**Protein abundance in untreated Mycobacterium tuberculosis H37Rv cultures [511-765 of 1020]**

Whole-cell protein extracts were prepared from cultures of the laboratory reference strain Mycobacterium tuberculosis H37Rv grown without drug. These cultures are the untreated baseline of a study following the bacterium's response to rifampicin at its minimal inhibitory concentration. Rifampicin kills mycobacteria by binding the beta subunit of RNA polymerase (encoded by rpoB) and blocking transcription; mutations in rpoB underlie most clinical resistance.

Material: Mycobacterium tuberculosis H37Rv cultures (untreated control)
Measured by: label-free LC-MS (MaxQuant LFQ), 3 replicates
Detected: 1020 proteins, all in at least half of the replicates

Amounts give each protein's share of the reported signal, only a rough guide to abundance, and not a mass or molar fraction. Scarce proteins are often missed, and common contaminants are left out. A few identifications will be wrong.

rank,gene,accession,name,abundance (%),found_in
511,espG1,P96210,ESX-1 secretion-associated protein EspG1,0.03,3/3
512,mpa,P9WQN5,Proteasome-associated ATPase,0.029,3/3
513,lpqN,O53780,Lipoprotein LpqN,0.029,3/3
514,ppk,P9WHV9,Polyphosphate kinase,0.029,3/3
515,dop,P9WNU9,Pup deamidase/depupylase,0.029,3/3
516,Rv3920c,O53598,Conserved protein similar to jag protein,0.029,3/3
517,Rv0426c,P96272,Possible transmembrane protein,0.029,3/3
518,mak,O07177,Maltokinase,0.029,3/3
519,Rv3200c,O53346,Possible transmembrane cation transporter,0.029,3/3
520,gcvH,P9WN55,Glycine cleavage system H protein,0.029,3/3
521,ppa,P9WI55,Inorganic pyrophosphatase,0.029,3/3
522,ffh,P9WGD7,Signal recognition particle protein,0.029,3/3
523,ctpV,P9WPS3,Probable copper-exporting P-type ATPase V,0.029,3/3
524,drrA,P9WQL9,Doxorubicin resistance ATP-binding protein DrrA,0.029,3/3
525,Rv0044c,P71701,Possible oxidoreductase,0.029,3/3
526,rpiB,P9WKD7,Ribose-5-phosphate isomerase B,0.029,3/3
527,rph,P9WGZ7,Ribonuclease PH,0.029,3/3
528,qcrC,P9WP35,Cytochrome bc1 complex cytochrome c subunit,0.029,3/3
529,lppX,P9WK65,Putative phthiocerol dimycocerosate transporter LppX,0.028,3/3
530,Rv0686,I6XVZ6,Probable membrane protein,0.028,3/3
531,proS,P9WFT9,Proline--tRNA ligase,0.028,3/3
532,Rv0504c,P9WFK3,UPF0336 protein Rv0504c,0.028,3/3
533,cspB,I6WZM9,Probable cold shock-like protein B CspB,0.028,3/3
534,Rv3196A,L7N668,Uncharacterized protein,0.028,3/3
535,Rv2466c,O53193,Thioredoxin-like reductase Rv2466c,0.028,3/3
536,yidC,P9WIT5,Membrane protein insertase YidC,0.028,3/3
537,glf,P9WIQ1,UDP-galactopyranose mutase,0.028,3/3
538,polA,P9WNU5,DNA polymerase I,0.028,3/3
539,glnE,P9WN27,Bifunctional glutamine synthetase adenylyltransferase/adenylyl-removing enzyme,0.027,3/3
540,Rv1261c,P9WP13,F420H(2)-dependent quinone reductase Rv1261c,0.027,3/3
541,leuS,P9WFV1,Leucine--tRNA ligase,0.027,3/3
542,Rv2216,P9WGP7,Epimerase family protein Rv2216,0.027,3/3
543,Rv1489,L7N692,Conserved protein,0.027,3/3
544,gnd2,O06574,"Probable 6-phosphogluconate dehydrogenase,decarboxylating Gnd2",0.027,3/3
545,nrdF2,P9WH71,Ribonucleoside-diphosphate reductase subunit beta nrdF2,0.027,3/3
546,glfT2,O53585,Galactofuranosyltransferase GlfT2,0.027,3/3
547,panC,P9WIL5,Pantothenate synthetase,0.027,3/3
548,espK,P9WJC1,ESX-1 secretion-associated protein EspK,0.027,3/3
549,cysK1,P9WP55,O-acetylserine sulfhydrylase,0.027,3/3
550,Rv0634A,P9WKS5,Uncharacterized protein Rv0634A,0.026,3/3
551,nuoE,P9WIV5,NADH-quinone oxidoreductase subunit E,0.026,3/3
552,Rv3683,I6X827,Conserved protein,0.026,3/3
553,proC,P9WHU7,Pyrroline-5-carboxylate reductase,0.026,3/3
554,Rv3747,O69714,Conserved protein,0.026,3/3
555,ephG,O33283,Epoxide hydrolase EphG,0.026,3/3
556,manB,L7N6A5,Mannose-1-phosphate guanylyltransferase,0.026,3/3
557,ilvB1,P9WG41,Acetolactate synthase large subunit IlvB1,0.026,3/3
558,ald,P9WQB1,Alanine dehydrogenase,0.026,3/3
559,whiA,P9WF45,Probable cell division protein WhiA,0.025,3/3
560,Rv3463,I6X7D4,Conserved protein,0.025,3/3
561,Rv1875,O07754,Conserved protein,0.025,3/3
562,Rv0576,O53773,Probable transcriptional regulatory protein (Possibly ArsR-family),0.025,3/3
563,Rv3400,P9WKZ7,Beta-phosphoglucomutase,0.025,3/3
564,lpqD,O50416,Probable conserved lipoprotein LpqD,0.025,3/3
565,Rv2161c,O06216,Conserved protein,0.025,3/3
566,Rv3816c,O07807,Possible acyltransferase,0.025,3/3
567,Rv2927c,P9WL15,Uncharacterized protein Rv2927c,0.025,3/3
568,rmlB,P9WN65,"dTDP-glucose 4,6-dehydratase",0.024,3/3
569,nuoD,P9WJH5,NADH-quinone oxidoreductase subunit D,0.024,3/3
570,PPE68,P9WHW9,PPE family immunomodulator PPE68,0.024,3/3
571,leuB,P9WKK9,3-isopropylmalate dehydrogenase,0.024,3/3
572,Rv1301,P9WGC9,Putative threonylcarbamoyl-AMP synthase,0.024,3/3
573,bcp,P9WIE1,Putative peroxiredoxin Rv2521,0.024,3/3
574,mshB,P9WJN3,1D-myo-inositol 2-acetamido-2-deoxy-alpha-D-glucopyranoside deacetylase,0.024,3/3
575,pntB,P96834,NAD(P) transhydrogenase subunit beta,0.024,3/3
576,vapB47,P9WF23,Antitoxin VapB47,0.024,3/3
577,echA1,P96404,Probable enoyl-CoA hydratase EchA1 (Enoyl hydrase) (Unsaturated acyl-CoA hydratase) (Crotonase),0.024,3/3
578,gatA,P9WQA1,Glutamyl-tRNA(Gln) amidotransferase subunit A,0.024,3/3
579,khpA,P9WFM7,RNA-binding protein KhpA,0.024,2/3
580,Rv3519,O53564,Acetoacetate decarboxylase,0.024,3/3
581,iniC,P9WJ95,Isoniazid-induced protein IniC,0.024,3/3
582,Rv3058c,P95100,Possible transcriptional regulatory protein (Probably TetR-family),0.024,3/3
583,vapB10,P9WLZ1,Putative antitoxin VapB10,0.024,3/3
584,phoU2,P9WI95,Phosphate-specific transport system accessory protein PhoU homolog 2,0.024,3/3
585,rpmF,P9WH99,Large ribosomal subunit protein bL32,0.023,3/3
586,rraA,P9WGY3,Putative 4-hydroxy-4-methyl-2-oxoglutarate aldolase,0.023,3/3
587,Rv2114,O33249,Conserved protein,0.023,3/3
588,dprE2,P9WGS9,Decaprenylphosphoryl-2-keto-beta-D-erythro-pentose reductase,0.023,3/3
589,eccD5,P9WNP9,ESX-5 secretion system protein EccD5,0.023,3/3
590,pks16,O05598,Putative ligase Rv1013,0.023,3/3
591,Rv2993c,I6Y276,Protein Rv2993c,0.023,3/3
592,Rv2237A,I6XDU8,Conserved protein,0.023,3/3
593,coaX,P9WPA1,Type III pantothenate kinase,0.023,3/3
594,echA5,I6Y4E8,Probable enoyl-CoA hydratase EchA5 (Enoyl hydrase) (Unsaturated acyl-CoA hydratase) (Crotonase),0.023,3/3
595,purQ,P9WHL5,Phosphoribosylformylglycinamidine synthase subunit PurQ,0.023,3/3
596,Rv3489,I6YC91,Uncharacterized protein,0.022,3/3
597,PPE60,Q6MWX1,PE family protein PPE60,0.022,3/3
598,esxO/esxV/esxI,P9WNI7,ESAT-6-like protein EsxO,0.022,2/3
599,purB,I6XWA1,Adenylosuccinate lyase,0.022,3/3
600,hsaA,P9WJA1,"Flavin-dependent monooxygenase, oxygenase subunit HsaA",0.022,3/3
601,bagA,P9WKX5,ATPase BagA,0.022,3/3
602,Rv0144,P96821,Probable transcriptional regulatory protein (Possibly TetR-family),0.022,3/3
603,rskA,P9WGX5,Anti-sigma-K factor RskA,0.022,3/3
604,sdhA,O53370,Succinate dehydrogenase flavoprotein subunit,0.022,3/3
605,menB,P9WNP5,"1,4-dihydroxy-2-naphthoyl-CoA synthase",0.022,3/3
606,Rv3528c,I6YGE4,Methyltransferase,0.022,3/3
607,rbfA,P9WHJ7,Ribosome-binding factor A,0.022,3/3
608,mycP3,O53695,Mycosin-3,0.021,3/3
609,ppiB,P9WHW1,Probable peptidyl-prolyl cis-trans isomerase B,0.021,3/3
610,car,Q50631,Carboxylic acid reductase,0.021,3/3
611,Rv1192,O05294,Alpha/beta hydrolase,0.021,3/3
612,fabH,P9WNG3,Mycobacterial beta-ketoacyl-[acyl-carrier-protein] synthase III,0.021,3/3
613,pafA,P9WNU7,Pup--protein ligase,0.021,3/3
614,espI,P9WJC5,ESX-1 secretion-associated protein EspI,0.021,3/3
615,ricR,O07434,Copper-sensing transcriptional repressor RicR,0.021,3/3
616,ilvD,P9WKJ5,Dihydroxy-acid dehydratase,0.021,3/3
617,fadD26,P9WQ43,Long-chain-fatty-acid--AMP ligase FadD26,0.021,3/3
618,dhaA,P9WMR9,Haloalkane dehalogenase 3,0.021,3/3
619,Rv3143,P9WGL7,Uncharacterized response regulatory protein Rv3143,0.021,3/3
620,fadB4,P95185,Probable NADPH quinone oxidoreductase FadB4 (NADPH:quinone reductase) (Zeta-crystallin),0.021,3/3
621,cysO,P9WP33,Sulfur carrier protein CysO,0.021,3/3
622,fadD7,O07169,Probable fatty-acid-CoA ligase FadD7 (Fatty-acid-CoA synthetase) (Fatty-acid-CoA synthase),0.021,3/3
623,pstP,P9WHW5,Serine/threonine protein phosphatase PstP,0.02,3/3
624,ndhA,P95200,Type II NADH:quinone oxidoreductase NdhA,0.02,3/3
625,map,P9WK19,Methionine aminopeptidase 2,0.02,3/3
626,cdh,P9WPG9,Probable CDP-diacylglycerol pyrophosphatase,0.02,3/3
627,Rv0854,I6X9Y7,Conserved protein,0.02,3/3
628,Rv0347,O06298,Probable conserved membrane protein,0.02,3/3
629,bagB,I6Y498,ATPase BagB,0.02,3/3
630,murE,P9WJL3,"UDP-N-acetylmuramoyl-L-alanyl-D-glutamate--2,6-diaminopimelate ligase",0.02,3/3
631,Rv2294,P9WQ83,Putative cystathionine beta-lyase,0.02,3/3
632,csd,P9WQ69,Probable cysteine desulfurase,0.02,3/3
633,Rv0394c,P95202,Possible secreted protein,0.02,3/3
634,Rv2955c,P95137,Conserved protein,0.02,3/3
635,PPE20,P9WI23,Uncharacterized PPE family protein PPE20,0.02,3/3
636,Rv3134c,P9WFD3,Universal stress protein Rv3134c,0.02,3/3
637,zwf2,P9WN73,Glucose-6-phosphate 1-dehydrogenase 2,0.02,3/3
638,Rv2406c,P71737,Conserved protein,0.02,3/3
639,eis,P9WFK7,N-acetyltransferase Eis,0.02,3/3
640,rpmD,P9WHA3,Large ribosomal subunit protein uL30,0.02,3/3
641,lppZ,I6Y293,Probable conserved lipoprotein LppZ,0.019,3/3
642,esxD,O05453,ESAT-6-like protein EsxD,0.019,3/3
643,gltX,P9WFV9,Glutamate--tRNA ligase,0.019,3/3
644,Rv0338c,O33268,Probable iron-sulfur-binding reductase,0.019,3/3
645,Rv2536,P95017,Probable conserved transmembrane protein,0.019,3/3
646,glgE,P9WQ17,"Alpha-1,4-glucan:maltose-1-phosphate maltosyltransferase",0.019,3/3
647,nuoI,P9WJG9,NADH-quinone oxidoreductase subunit I,0.019,3/3
648,eccB5,P9WNQ9,ESX-5 secretion system ATPase EccB5,0.019,3/3
649,valS,P9WFS9,Valine--tRNA ligase,0.019,3/3
650,hisN,P95189,Histidinol-phosphatase,0.019,3/3
651,fadE7,P95208,Acyl-CoA dehydrogenase FadE7,0.019,2/3
652,Rv3719,O69686,Conserved protein,0.019,3/3
653,Rv0221,P9WKB7,Putative diacyglycerol O-acyltransferase Rv0221,0.019,2/3
654,fecB,O53291,Probable FEIII-dicitrate-binding periplasmic lipoprotein FecB,0.018,3/3
655,opcA,O06813,Putative OXPP cycle protein OpcA,0.018,3/3
656,Rv1156,O06554,Conserved protein,0.018,3/3
657,thrB,P9WKE7,Homoserine kinase,0.018,3/3
658,Rv1257c,Q11061,Probable oxidoreductase,0.018,3/3
659,ilvE,P9WQ75,Branched-chain-amino-acid aminotransferase,0.018,3/3
660,fadE15,O53158,Probable acyl-CoA dehydrogenase FadE15,0.018,3/3
661,ddl,P9WP31,D-alanine--D-alanine ligase,0.018,3/3
662,mmaA1,P9WPB1,Mycolic acid methyltransferase MmaA1,0.018,3/3
663,Rv2449c,O53176,Putative trans-acting enoyl reductase Rv2449c,0.018,3/3
664,aroC,P9WPY1,Chorismate synthase,0.018,3/3
665,Rv1513,P71792,Conserved protein,0.018,3/3
666,coaBC,P9WNZ1,Coenzyme A biosynthesis bifunctional protein CoaBC,0.018,3/3
667,zmp1,I6X8R2,Probable zinc metalloprotease Zmp1,0.018,3/3
668,mrp,P9WJN7,Iron-sulfur cluster carrier protein,0.018,3/3
669,Rv2696c,I6XF31,Conserved alanine and glycine and valine rich protein,0.018,3/3
670,Rv1220c,P9WJZ7,Probable O-methyltransferase Rv1220c,0.018,3/3
671,map-1,P9WK21,Methionine aminopeptidase 1,0.018,3/3
672,Rv3292,P9WL01,2-oxoadipate dioxygenase/decarboxylase,0.018,3/3
673,Rv3788,P9WKW7,Uncharacterized protein Rv3788,0.018,3/3
674,Rv1191,O05293,Conserved protein,0.018,3/3
675,Rv1732c,P71990,Conserved protein,0.017,3/3
676,Rv1593c,O06597,Conserved protein,0.017,3/3
677,cysQ,P9WKJ1,3'-phosphoadenosine 5'-phosphate phosphatase,0.017,3/3
678,hpf,O05886,Ribosome hibernation promotion factor,0.017,3/3
679,rpmI,P9WH91,Large ribosomal subunit protein bL35,0.017,3/3
680,Rv3755c,O86358,Conserved protein,0.017,3/3
681,def,P9WIJ3,Peptide deformylase,0.017,3/3
682,Rv0760c,I6WZD7,Conserved protein,0.017,3/3
683,mftD,P9WND7,Pre-mycofactocin synthase,0.017,3/3
684,mprA,P9WGM9,Response regulator MprA,0.017,3/3
685,Rv1480,P9WLX5,Uncharacterized protein Rv1480,0.017,3/3
686,rpe,P9WI51,Ribulose-phosphate 3-epimerase,0.017,3/3
687,fadD23,P9WQ47,Long-chain-fatty-acid--AMP ligase FadD23,0.017,3/3
688,argB,P9WQ01,Acetylglutamate kinase,0.017,3/3
689,Rv2239c,P9WLG9,Uncharacterized protein Rv2239c,0.017,3/3
690,Rv0146,P9WFJ3,Putative S-adenosyl-L-methionine-dependent methyltransferase Rv0146,0.016,3/3
691,Rv3438,I6X7B3,Conserved protein,0.016,3/3
692,Rv2766c,I6YEB6,Probable short-chain type dehydrogenase/reductase,0.016,3/3
693,Rv2411c,P9WLA9,Uncharacterized protein Rv2411c,0.016,3/3
694,esxG,O53692,ESAT-6-like protein EsxG,0.016,2/3
695,Rv2302,P9WLD5,Uncharacterized protein Rv2302,0.016,3/3
696,Rv1269c,P9WM45,Protein Rv1269c,0.016,3/3
697,metZ,P9WGB5,O-succinylhomoserine sulfhydrylase,0.016,3/3
698,Rv3368c,O50397,Possible oxidoreductase,0.016,3/3
699,purA,P9WHN3,Adenylosuccinate synthetase,0.016,3/3
700,Rv3369,O50398,Conserved protein,0.016,3/3
701,Rv0068,O53613,Probable oxidoreductase,0.016,3/3
702,Rv0187,O07431,Catechol O-methyltransferase,0.016,3/3
703,Rv0180c,O07424,Probable conserved transmembrane protein,0.016,3/3
704,cds1,O69652,L-cysteine desulfhydrase Cds1,0.016,3/3
705,Rv1144,P9WGQ7,Uncharacterized oxidoreductase Rv1144,0.015,3/3
706,purS,I6Y8S6,Phosphoribosylformylglycinamidine synthase subunit PurS,0.015,3/3
707,fadD36,O05295,Probable fatty-acid-CoA ligase FadD36 (Fatty-acid-CoA synthetase) (Fatty-acid-CoA synthase),0.015,3/3
708,Rv2959c,P9WIM5,Rhamnosyl O-methyltransferase,0.015,3/3
709,purT,P95197,Formate-dependent phosphoribosylglycinamide formyltransferase,0.015,3/3
710,fadE8,I6X9J0,Probable acyl-CoA dehydrogenase FadE8,0.015,3/3
711,leuA,P9WQB3,2-isopropylmalate synthase,0.015,3/3
712,purM,I6Y4V6,Phosphoribosylformylglycinamidine cyclo-ligase,0.015,3/3
713,fgd1,P9WNE1,F420-dependent glucose-6-phosphate dehydrogenase,0.015,3/3
714,Rv0308,O07235,Probable conserved integral membrane protein,0.015,3/3
715,mmsA,O53816,Probable methylmalonate-semialdehyde dehydrogenase MmsA (Methylmalonic acid semialdehyde dehydrogenase) (MMSDH),0.015,3/3
716,sigH,P9WGH9,ECF RNA polymerase sigma factor SigH,0.015,3/3
717,pyrC,P9WHL3,Dihydroorotase,0.015,3/3
718,Rv3633,P9WI89,Uncharacterized protein Rv3633,0.015,3/3
719,mobA,P9WJQ9,Probable molybdenum cofactor guanylyltransferase,0.015,3/3
720,hemB,P9WMP5,Delta-aminolevulinic acid dehydratase,0.015,3/3
721,mraZ,P9WJN9,Transcriptional regulator MraZ,0.015,3/3
722,Rv0390,P95198,Conserved protein,0.015,3/3
723,Rv3726,O69693,Possible dehydrogenase,0.015,3/3
724,thrS,P9WFT5,Threonine--tRNA ligase,0.015,3/3
725,Rv1178,O50434,Probable aminotransferase Rv1178,0.015,3/3
726,sppA,P95072,Possible protease IV SppA (Endopeptidase IV) (Signal peptide peptidase),0.014,2/3
727,Rv2219,P9WLI1,Uncharacterized protein Rv2219,0.014,3/3
728,trpE,P9WFX3,Anthranilate synthase component 1,0.014,3/3
729,ilvG,P9WG39,Acetolactate synthase large subunit IlvG,0.014,3/3
730,cmaA1,P9WPB7,Cyclopropane mycolic acid synthase 1,0.014,3/3
731,lipV,L0TC47,Lipase LipV,0.014,3/3
732,nuoC,P9WJH3,NADH-quinone oxidoreductase subunit C,0.014,3/3
733,metG,P9WFU5,Methionine--tRNA ligase,0.014,3/3
734,Rv2895c,P9WL31,Uncharacterized protein Rv2895c,0.014,3/3
735,Rv2074,P9WLL7,F420H(2)-dependent biliverdin reductase,0.014,3/3
736,Rv1314c,P9WP99,Corrinoid adenosyltransferase,0.014,3/3
737,moeA1,P9WJQ7,Molybdopterin molybdenumtransferase 1,0.014,3/3
738,nusA,P9WIV3,Transcription termination/antitermination protein NusA,0.014,3/3
739,Rv3661,P9WGJ1,Probable phosphatase Rv3661,0.014,3/3
740,manA,O05898,Probable mannose-6-phosphate isomerase ManA (Phosphomannose isomerase) (Phosphomannoisomerase) (PMI) (Phosphohexoisomerase) (Phosphohexomutase),0.014,3/3
741,serB1,P9WGJ3,Phosphoserine phosphatase SerB1,0.014,3/3
742,Rv0927c,P9WGQ5,Uncharacterized oxidoreductase Rv0927c,0.014,3/3
743,Rv1159A,P9WI93,Putative pterin-4-alpha-carbinolamine dehydratase,0.014,3/3
744,ftsY,P9WGD9,Signal recognition particle receptor FtsY,0.014,3/3
745,phoH2,O53443,Protein PhoH2,0.014,3/3
746,Rv3272,P96877,Probable fatty acyl-CoA transferase Rv3272,0.014,3/3
747,Rv1533,O06179,Putative monooxygenase Rv1533,0.013,3/3
748,pstS3,P9WGT7,Phosphate-binding protein PstS 3,0.013,3/3
749,PPE51,P9WHY3,Transporter PPE51,0.013,3/3
750,virR,P96277,Vesiculogenesis and immune response regulator,0.013,3/3
751,secF,P9WGN9,Protein translocase subunit SecF,0.013,3/3
752,ppsB,P9WQE5,Phenolphthiocerol/phthiocerol polyketide synthase subunit B,0.013,3/3
753,purC,P9WHN1,Phosphoribosylaminoimidazole-succinocarboxamide synthase,0.013,3/3
754,ispD,P9WKG9,2-C-methyl-D-erythritol 4-phosphate cytidylyltransferase,0.013,2/3
755,Rv1598c,O06592,Conserved protein,0.013,3/3
756,dnaX,P9WNT9,DNA polymerase III subunit gamma/tau,0.013,3/3
757,gcvP,P9WN53,Probable glycine dehydrogenase (decarboxylating),0.013,3/3
758,typA,O06563,Possible GTP-binding translation elongation factor TypA (Tyrosine phosphorylated protein A) (GTP-binding protein),0.013,3/3
759,murF,P9WJL1,UDP-N-acetylmuramoyl-tripeptide--D-alanyl-D-alanine ligase,0.013,3/3
760,arcA,P9WQ05,Arginine deiminase,0.013,3/3
761,argC,P9WPZ9,N-acetyl-gamma-glutamyl-phosphate reductase,0.013,2/3
762,Rv0007,P9WMA7,Uncharacterized protein Rv0007,0.013,3/3
763,thiC,P9WG79,Phosphomethylpyrimidine synthase,0.012,3/3
764,narG,P9WJQ3,Nitrate reductase alpha subunit,0.012,3/3
765,Rv2778c,I6Y1P2,Conserved protein,0.012,3/3